**Tpd52l2 (Uncharacterized protein) in Cavia porcellus**

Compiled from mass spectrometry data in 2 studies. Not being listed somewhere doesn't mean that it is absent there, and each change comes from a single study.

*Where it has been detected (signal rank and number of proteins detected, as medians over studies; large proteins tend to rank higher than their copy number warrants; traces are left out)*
- retina | rank 1700 of 6600 (1 study)
- choroid | rank 1900 of 6700 (1 study)
- sclera | rank 2100 of 6100 (1 study)

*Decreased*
- left ventricle free wall of guinea pig hearts; aortic constriction plus isoproterenol heart failure vs sham control: 1.3-fold (n=4)